Eukaryotic translation initiation factor 4E type 2 (EIF4E2) in Homo sapiens (entries 1 to 254 of 508)

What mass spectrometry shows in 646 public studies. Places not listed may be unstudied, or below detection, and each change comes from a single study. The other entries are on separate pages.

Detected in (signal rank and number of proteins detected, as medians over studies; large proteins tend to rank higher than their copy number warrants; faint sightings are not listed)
• Flp-In 293 cells	rank 1100 of 7700 (1 study)
• TIG-3 cells	rank 1000 of 6700 (1 study)
• iPSC-derived endothelial cells	rank 1400 of 6700 (1 study)
• SCaBER cells	rank 1300 of 5400 (1 study)
• GSC456 glioblastoma stem cells	rank 1500 of 7000 (1 study)
• AsPC-1 cells	rank 1700 of 6700 (1 study)
• PNT1A cells	rank 1500 of 5300 (1 study)
• anterior lens capsule	rank 1600 of 5500 (1 study)
• Hs 578T cells	rank 1600 of 5500 (1 study)
• LP-1 cells	rank 2000 of 8100 (1 study)
• HPAC cells	rank 1800 of 6100 (1 study)
• cardiac fibroblasts	rank 1500 of 3900 (1 study)
• liver sinusoidal endothelial cells	rank 1900 of 6800 (1 study)
• SK-N-BE(2)-C cells	rank 1600 of 4700 (1 study)
• A549-ACE2 cells (Homo sapiens with Severe acute respiratory syndrome-related coronavirus)	rank 1800 of 5700 (1 study)
• KM12L4a cells	rank 1800 of 5600 (1 study)
• hTERT-BJ-5ta fibroblasts	rank 1200 of 2300 (1 study)
• A549-ACE2 cells	rank 1800 of 5700 (3 studies, 1500 to 2800)
• A549-ACE2 cells (Homo sapiens with Severe acute respiratory syndrome coronavirus 2)	rank 1800 of 5700 (3 studies, 1500 to 3000)
• OPM-2 cells	rank 2200 of 8100 (1 study)
• RD cells (Homo sapiens with Enterovirus A71)	rank 1300 of 2600 (1 study)
• ChiPS4 cells	rank 1600 of 3900 (1 study)
• 1321N1 cells	rank 2600 of 11000 (1 study)
• iPSC-derived cardiomyocyte differentiation culture	rank 1700 of 4400 (1 study)
• lung microvascular endothelial cells	rank 1700 of 4600 (1 study)
• WPMY-1 cells	rank 1400 of 3100 (1 study)
• induced pluripotent stem cells	rank 2300 of 7700 (15 studies, middle half 2100 to 3200)
• OVCAR-8 cells	rank 2100 of 6300 (2 studies, 1500 to 2700)
• aortic endothelial cells	rank 2400 of 8600 (1 study)
• KM12 cells	rank 2000 of 5500 (2 studies, 1400 to 2500)
• Panc 10.05 cells	rank 2000 of 5500 (1 study)
• MO3.13 cells	rank 1500 of 3100 (1 study)
• Ewing sarcoma cells	rank 2300 of 7300 (1 study)
• GP2d cells	rank 2100 of 6200 (1 study)
• EGI-1 cells	rank 2000 of 5800 (1 study)
• brain endothelial cells	rank 2500 of 8500 (1 study)
• diffuse intrinsic pontine glioma cells	rank 1600 of 3300 (1 study)
• SaOS-2 cells	rank 2300 of 7000 (1 study)
• HMEC-1 cells	rank 1600 of 3300 (1 study)
• neurons	rank 2100 of 5800 (1 study)
• brain organoids (Homo sapiens with Oropouche virus)	rank 2000 of 5200 (1 study)
• GAMG cells	rank 2300 of 7000 (2 studies, 1600 to 3100)
• liver endothelial cells	rank 2600 of 8400 (1 study)
• skeletal muscle	rank 2000 of 5100 (1 study)
• Ramos cells	rank 2100 of 5500 (4 studies, 1900 to 4600)
• kidney endothelial cells	rank 2600 of 8500 (1 study)
• cardiac endothelial cells	rank 2600 of 8400 (1 study)
• A-498 cells	rank 2400 of 7400 (1 study)
• A2780 cells	rank 2500 of 7600 (2 studies, 1700 to 3200)
• BLM cells	rank 2500 of 7700 (1 study)
• lung endothelial cells	rank 2600 of 8500 (1 study)
• fibroblasts	rank 2000 of 4700 (3 studies, 1500 to 3400)
• SNU-387 cells	rank 2300 of 6300 (2 studies, 2100 to 2500)
• esophagus	rank 2300 of 6000 (1 study)
• QBI-293 cells	rank 2400 of 7000 (1 study)
• NCI-H292 cells	rank 2300 of 6000 (1 study)
• double-positive cells	rank 2200 of 5800 (1 study)
• HaCaT cells (Homo sapiens with Human alphaherpesvirus 1)	rank 2400 of 6600 (1 study)
• cholangiocytes	rank 2600 of 7500 (1 study)
• A549 cells (Homo sapiens with Simian adenovirus Y25 with Severe acute respiratory syndrome coronavirus 2)	rank 2400 of 6400 (1 study)
• lymphoma cell lines	rank 2900 of 9100 (1 study)
• blood outgrowth endothelial cells	rank 2800 of 8300 (1 study)
• PSN1 cells	rank 2900 of 8900 (1 study)
• U-87 MG cells	rank 2700 of 7900 (2 studies, 2300 to 3100)
• iPSC-derived neuronal cells	rank 2700 of 7600 (1 study)
• hTERT RPE-1 cells	rank 2600 of 7100 (3 studies, 2500 to 2700)
• microglia	rank 2600 of 7200 (1 study)
• skin	rank 2200 of 5200 (1 study)
• jejunal enteroids	rank 2500 of 6700 (1 study)
• glioblastoma cells	rank 2600 of 7200 (3 studies, 1700 to 3000)
• NCI-H929 cells	rank 2900 of 8500 (1 study)
• U2OS cells	rank 2500 of 6600 (11 studies, middle half 2200 to 3500)
• pancreatic stellate cells	rank 2000 of 4200 (1 study)
• stem cell-derived cerebral organoids	rank 2300 of 5600 (1 study)
• SK-MEL-147 cells	rank 2800 of 8000 (1 study)
• NCI-H1568 cells	rank 2600 of 7200 (1 study)
• HUVEC	rank 2500 of 6500 (5 studies, 1400 to 4800)
• cardiac organoids	rank 2600 of 6600 (1 study)
• bone marrow mesenchymal stem cells	rank 2700 of 7100 (1 study)
• endothelial colony forming cells	rank 2900 of 8300 (1 study)
• MRC-5 cells (Homo sapiens with Simian adenovirus Y25 with Severe acute respiratory syndrome coronavirus 2)	rank 2400 of 5900 (1 study)
• fibroblasts (Homo sapiens with human cytomegalovirus)	rank 2600 of 6600 (1 study)
• SW480 cells	rank 2800 of 7900 (5 studies, 2100 to 3500)
• OECM-1 cells	rank 2600 of 6700 (1 study)
• HEK293 cells	rank 2700 of 7000 (33 studies, middle half 2100 to 3500)
• A549 cells	rank 2600 of 6700 (20 studies, middle half 2500 to 3800)
• iPSC-derived neurons	rank 2700 of 6900 (5 studies, 1800 to 4500)
• OE33 cells	rank 2400 of 5500 (1 study)
• cortical organoids	rank 2500 of 6100 (1 study)
• cultured cancer cells	rank 3000 of 8300 (1 study)
• cultured adipocytes	rank 2500 of 6000 (1 study)
• kidney tubular epithelial cells	rank 3200 of 9200 (1 study)
• ERα-CALUX cells	rank 2300 of 4700 (1 study)
• skin fibroblasts	rank 2300 of 5000 (4 studies, 1900 to 3200)
• giant cell tumor of bone cells	rank 2800 of 7000 (1 study)
• RCC4 cells	rank 2600 of 6300 (1 study)
• SUM159PT cells	rank 2500 of 5600 (4 studies, 1700 to 3000)
• SK-MEL-2 cells	rank 2700 of 6600 (1 study)
• H9 embryonic stem cells	rank 2200 of 4600 (1 study)
• iPS cells	rank 2100 of 3800 (4 studies, 2000 to 4500)
• MM.1S cells	rank 2500 of 5600 (8 studies, middle half 2300 to 3200)
• MelJuSo cells	rank 2700 of 6700 (1 study)
• SEM cells	rank 3000 of 8100 (1 study)
• neural stem cells	rank 3100 of 8400 (2 studies, 2200 to 3900)
• MEL202 R625G-DEG cells	rank 3000 of 7900 (1 study)
• head and neck squamous cell carcinoma tumor	rank 3200 of 9200 (1 study)
• trophectoderm-like cells	rank 3100 of 8600 (1 study)
• H226 cells	rank 1900 of 3100 (1 study)
• AC16 cells	rank 2700 of 6500 (2 studies, 2400 to 3100)
• LS174T cells	rank 2600 of 6000 (1 study)
• soleus muscle	rank 2600 of 5800 (1 study)
• RD cells	rank 3000 of 7700 (2 studies, 2700 to 3300)
• HT-29 cells	rank 3000 of 7500 (5 studies, 1700 to 4000)
• skin organoid epidermis	rank 2900 of 7100 (1 study)
• NT2-D1 cells	rank 2400 of 4800 (1 study)
• osteoblasts	rank 2900 of 7100 (1 study)
• BT-549 cells	rank 2900 of 7000 (3 studies, 2100 to 3900)
• osteosarcoma cells	rank 2900 of 7100 (1 study)
• A375R cells	rank 2600 of 5600 (1 study)
• AMO-1 cells	rank 2500 of 5300 (1 study)
• epidermis of skin equivalent	rank 2100 of 3700 (1 study)
• MRC-5 cells	rank 2700 of 5900 (1 study)
• neural progenitor cells	rank 3000 of 7300 (3 studies, 2600 to 3500)
• aortic smooth muscle cells	rank 2500 of 5300 (1 study)
• NCI-H1975 cells	rank 3100 of 7900 (1 study)
• stratum corneum	rank 2100 of 3500 (1 study)
• HT-1080 cells	rank 2500 of 5000 (5 studies, 1600 to 3500)
• HAP1 cells	rank 3000 of 7100 (10 studies, middle half 2600 to 3200)
• prostate cancer cells	rank 3400 of 9600 (1 study)
• LS180 cells	rank 3700 of 11000 (1 study)
• PC-3 cells	rank 2900 of 6600 (8 studies, middle half 2500 to 3200)
• hepatic stellate cells	rank 2800 of 6400 (1 study)
• HFFF-TERT fibroblasts	rank 2900 of 6900 (2 studies, 2200 to 3600)
• A375 cells	rank 2800 of 6200 (10 studies, middle half 2400 to 3700)
• Huh7 cells	rank 3100 of 7900 (6 studies, 1500 to 3400)
• urothelial cells (Homo sapiens with BK polyomavirus)	rank 3100 of 7500 (1 study)
• THP-1 cells	rank 2600 of 5500 (10 studies, middle half 2500 to 3300)
• 293T cells (Homo sapiens with Severe acute respiratory syndrome coronavirus 2)	rank 3100 of 7600 (1 study)
• BT-474 cells	rank 2700 of 5800 (4 studies, 1600 to 4000)
• 293T cells	rank 2600 of 5400 (2 studies, 2100 to 3100)
• HFFF-TERT fibroblasts (Homo sapiens with Vaccinia virus)	rank 3000 of 6900 (2 studies, 2200 to 3700)
• renal proximal tubular epithelial cells	rank 3100 of 7500 (1 study)
• HEK293T cells	rank 2700 of 5600 (32 studies, middle half 2200 to 3100)
• HLE-B3 cells	rank 2400 of 4600 (1 study)
• renal proximal tubular epithelial cells (Homo sapiens with BK polyomavirus)	rank 3100 of 7500 (1 study)
• urothelial cells	rank 3100 of 7500 (1 study)
• VL-17A cells	rank 2800 of 6100 (1 study)
• HMC3 cells	rank 3200 of 8200 (1 study)
• NALM-6 cells	rank 3200 of 8100 (1 study)
• AML blasts	rank 2700 of 5800 (2 studies, 2100 to 3300)
• BE(2)-C cells	rank 3100 of 7400 (1 study)
• midbrain organoids	rank 2900 of 6300 (1 study)
• SK-MEL-28 cells	rank 3800 of 11000 (1 study)
• SW620 cells	rank 3100 of 7200 (2 studies, 2300 to 3900)
• VCaP cells	rank 2900 of 6300 (2 studies, 2200 to 3600)
• TEX cells	rank 3000 of 6800 (1 study)
• T47D cells	rank 2800 of 5700 (4 studies, 2100 to 3000)
• keratinocytes	rank 2300 of 4000 (5 studies, 1800 to 2700)
• LUHMES cells	rank 2500 of 4700 (2 studies, 2500 to 2600)
• A549 cells (Homo sapiens with Human adenovirus C serotype 5)	rank 2700 of 5600 (1 study)
• MIA PaCa-2 cells	rank 2900 of 6100 (8 studies, middle half 2200 to 3200)
• dermal lymphatic endothelial cells	rank 2500 of 4600 (1 study)
• T-REx-293 cells	rank 3100 of 7100 (2 studies, 2900 to 3300)
• OCI-AML3 cells	rank 2600 of 5100 (2 studies, 1600 to 3600)
• Huh7 cells (Homo sapiens with Severe acute respiratory syndrome coronavirus 2)	rank 3200 of 7600 (1 study)
• RC-K8 cells	rank 3300 of 7800 (1 study)
• HEK293 Flp-In cells	rank 3400 of 8400 (1 study)
• HPNE cells	rank 2600 of 4900 (1 study)
• dermal microvascular endothelial cells	rank 3000 of 6700 (2 studies, 2500 to 3600)
• neutrophils	rank 2000 of 2900 (1 study)
• HepAD38 cells	rank 2500 of 4400 (1 study)
• LX-2 cells	rank 3200 of 7300 (2 studies, 1600 to 4800)
• HCCLM3 cells	rank 2900 of 5800 (1 study)
• HaCaT cells	rank 3400 of 8400 (3 studies, 2400 to 3500)
• K562 cells	rank 3000 of 6500 (16 studies, middle half 2500 to 3900)
• RKO cells	rank 3100 of 7000 (5 studies, 2300 to 3300)
• skeletal muscle myotubes	rank 2200 of 3300 (1 study)
• lentoid bodies	rank 3500 of 8700 (1 study)
• cerebral organoids	rank 3100 of 6800 (5 studies, 2900 to 4300)
• A549 cells (Homo sapiens with Influenza B virus)	rank 2800 of 5300 (1 study)
• embryonic stem cells	rank 3200 of 7200 (5 studies, 3000 to 4400)
• SNU-C5 cells (Homo sapiens with Escherichia coli)	rank 3600 of 9100 (1 study)
• D283 Med cells	rank 3700 of 9600 (1 study)
• A431 cells	rank 3000 of 6200 (2 studies, 2900 to 3100)
• iPSC-derived cardiomyocytes	rank 3000 of 6400 (4 studies, 1100 to 3900)
• DKFZ-BT40 cells	rank 2900 of 5600 (1 study)
• SK-N-SH cells (Homo sapiens with West Nile virus)	rank 2200 of 3200 (1 study)
• BT-20 cells	rank 3000 of 6000 (2 studies, 1700 to 4200)
• HepG2 cells	rank 3200 of 7000 (16 studies, middle half 2500 to 3600)
• neuroblastoma cells	rank 2400 of 3800 (1 study)
• low-density neutrophils	rank 2200 of 3200 (1 study)
• enteroids	rank 3100 of 6300 (1 study)
• 1BR3-hTERT cells	rank 3300 of 7400 (1 study)
• MCF-7 cells	rank 3200 of 6700 (16 studies, middle half 2400 to 3700)
• NCI-H660 cells	rank 3800 of 9500 (1 study)
• low-grade serous ovarian cancer cells	rank 2200 of 3400 (1 study)
• kidney organoids	rank 2400 of 3800 (2 studies, 2300 to 2500)
• KBM-7 cells	rank 3400 of 7500 (1 study)
• myocardium	rank 3000 of 6000 (1 study)
• Flp-In T-REx 293 cells	rank 3500 of 8300 (1 study)
• OV81.2 cells	rank 3300 of 7200 (1 study)
• A549 cells (Homo sapiens with Influenza A virus)	rank 3300 of 7100 (4 studies, 2000 to 5100)
• ECRF24 cells	rank 2200 of 3300 (1 study)
• MDA-MB-231 cells	rank 3100 of 6200 (17 studies, middle half 2900 to 3600)
• SKOV3-IP1 cells	rank 3100 of 6300 (1 study)
• gastric cancer cell lines	rank 3400 of 7500 (1 study)
• SW1463 cells	rank 3600 of 8600 (1 study)
• HMy2.C1R cells	rank 3500 of 7700 (1 study)
• SK-N-SH cells (Homo sapiens with Japanese encephalitis virus)	rank 2200 of 3200 (1 study)
• brain microvascular endothelial cells	rank 3200 of 6500 (2 studies, 2900 to 3500)
• ARPE-19 cells	rank 3600 of 8300 (1 study)
• JJN-3 cells	rank 3600 of 8400 (1 study)
• T cells	rank 2500 of 4000 (5 studies, 1600 to 2600)
• Huh7 xenograft tumor (Homo sapiens with Mus musculus)	rank 2600 of 4400 (1 study)
• U251 cells	rank 2900 of 5400 (1 study)
• placenta barrier model	rank 3300 of 7000 (1 study)
• THP-1 cells (Homo sapiens with Semliki Forest virus)	rank 2800 of 4900 (1 study)
• HCT116 cells	rank 3100 of 6100 (23 studies, middle half 2600 to 3600)
• organotypic epidermis	rank 3300 of 6700 (1 study)
• iPSC-derived neural cells	rank 3600 of 8300 (1 study)
• ACHN cells	rank 2300 of 3400 (1 study)
• A549 cells (Homo sapiens with Severe acute respiratory syndrome coronavirus 2)	rank 3000 of 5500 (2 studies, 2200 to 3700)
• 22Rv1 cells	rank 3000 of 5600 (6 studies, 1900 to 3500)
• DLD-1 cells	rank 3800 of 8900 (3 studies, 2600 to 4100)
• prostate cancer organoids	rank 3400 of 7100 (1 study)
• hepatocytes	rank 2800 of 4800 (2 studies, 2600 to 2900)
• SNU-C5 cells	rank 3600 of 8000 (1 study)
• jejunal mucosa	rank 3200 of 6400 (1 study)
• lung	rank 4000 of 9800 (2 studies, 3600 to 4400)
• iPSC-derived astrocytes	rank 3300 of 6800 (4 studies, 2900 to 3800)
• Merkel cell carcinoma xenograft tumor (Homo sapiens with Mus musculus)	rank 4200 of 11000 (1 study)
• peripheral blood leukocytes	rank 2600 of 4100 (1 study)
• NCI-H2030 cells	rank 3000 of 5600 (2 studies, 2700 to 3400)
• umbilical vein endothelial cells	rank 3100 of 5900 (3 studies, 1600 to 3600)
• MEG-01 cells	rank 3500 of 7300 (2 studies, 2600 to 4400)
• iPSC-derived dopaminergic neurons	rank 3800 of 8800 (1 study)
• AGS cells	rank 3300 of 6400 (2 studies)
• WM239A cells	rank 3500 of 7200 (1 study)
• fibroblasts (Homo sapiens with Murine respirovirus)	rank 3500 of 7300 (1 study)
• colon cancer cells	rank 3200 of 6100 (1 study)
• HFFF-TERT fibroblasts (Homo sapiens with Human betaherpesvirus 5)	rank 3400 of 7000 (2 studies, 3100 to 3700)
• MDA-MB-468 cells	rank 3200 of 6200 (4 studies, 2600 to 3900)
• NLF cells	rank 2500 of 3600 (1 study)
• hematopoietic stem cells	rank 2400 of 3500 (1 study)
• glioma stem cells	rank 3800 of 8500 (2 studies)
• RPTEC/TERT1 cells	rank 2600 of 4000 (1 study)
• bone marrow stromal stem cells	rank 2500 of 3700 (1 study)
• Ewing sarcoma xenograft tumors (Homo sapiens with Mus musculus)	rank 3100 of 5600 (1 study)
• Jurkat cells	rank 3300 of 6500 (11 studies, middle half 2300 to 3600)
• THP-1 macrophages	rank 2700 of 4400 (4 studies, 480 to 4300)
• germinal vesicle oocytes	rank 3200 of 6000 (1 study)
• MDA-MB-231-LM2 cells	rank 3100 of 5600 (1 study)
• T24 cells	rank 3700 of 7700 (2 studies, 3400 to 3900)
• bronchial epithelial cells	rank 3100 of 5500 (1 study)